## Arabidopsis thaliana FKBP17-2 Peptidyl-prolyl cis-trans isomerase FKBP17-2, chloroplastic [Q9LDY5]

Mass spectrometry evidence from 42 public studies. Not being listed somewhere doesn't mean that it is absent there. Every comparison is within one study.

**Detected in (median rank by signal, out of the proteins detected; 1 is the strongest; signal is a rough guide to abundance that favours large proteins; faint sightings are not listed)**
• leaf	rank 1200 of 2500 (11 studies, middle half 980 to 1300)
• rosette	rank 1700 of 4600 (2 studies, 1000 to 2300)
• leaf epidermis	rank 1700 of 3700 (1 study)
• leaf epidermis (Arabidopsis thaliana with Fusarium graminearum)	rank 1700 of 3600 (1 study)
• seedling	rank 2200 of 5100 (8 studies, middle half 1700 to 2600)
• shoot	rank 2000 of 4100 (4 studies, 1100 to 2200)
• whole plant	rank 2500 of 4600 (5 studies, 1900 to 4100)
• root	rank 3200 of 6200 (2 studies, 2300 to 4200)
• seed	rank 5100 of 7800 (1 study)

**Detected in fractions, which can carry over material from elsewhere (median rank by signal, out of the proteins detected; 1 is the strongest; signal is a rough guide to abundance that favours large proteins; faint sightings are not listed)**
• shoot, thylakoids	rank 190 of 2600 (1 study)
• leaf, thylakoid membranes	rank 220 of 1100 (3 studies, 180 to 260)
• chloroplasts	rank 1000 of 3700 (1 study)

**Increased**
• 48 h white light vs 0 h (etiolated), in whole seedlings of Arabidopsis thaliana Col-0 grown 3 days in the dark: 2.5× (n=3)
• 72 h white light vs 0 h (etiolated), in whole seedlings of Arabidopsis thaliana Col-0 grown 3 days in the dark: 2.8× (n=3)
• nitrogen starvation vs control with nitrogen, in Arabidopsis thaliana Col-0 plants: 2.5× (n=4)
• nitrogen starvation vs control with nitrogen, in atg5 knockout, in Arabidopsis thaliana plants: 11× (n=4)

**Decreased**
• cold (5 °C, 7 days) in the dark vs 20 °C at standard light, both with dexamethasone, in leaves of hydroponically grown Arabidopsis thaliana Col-0 wild-type plants: 4.4×
• Cvi-0 vs Col-0, imbibed seeds, polysomal fraction, in seeds of Arabidopsis thaliana accession Cvi-0 vs seeds of Arabidopsis thaliana accession Col-0: 2.4× (n=3)
• lincomycin vs untreated, in Col-0, in 6-day-old Arabidopsis thaliana Col-0 seedlings: quantified only in Col-0 control (n=3)

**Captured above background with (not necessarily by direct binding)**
• YFP-PAD4 pull-down vs YFP alone, in GFP-trap pull-downs from rosette leaves of Arabidopsis thaliana 6 h after Pf0-1 avrRps4 infiltration: 3.9× (n=4)
• SAG101-YFP pull-down vs YFP alone, in GFP-trap pull-downs from rosette leaves of Arabidopsis thaliana 6 h after Pf0-1 avrRps4 infiltration: 2.6× (n=4)
• TurboID-ROP6 pull-down vs TurboID-YFP alone, both mock-treated, in streptavidin pull-downs from 7-day-old Arabidopsis thaliana seedlings expressing TurboID-Venus-ROP6 vs streptavidin pull-downs from 7-day-old Arabidopsis thaliana seedlings expressing TurboID-YFP: quantified only in ROP6 mock (n=3)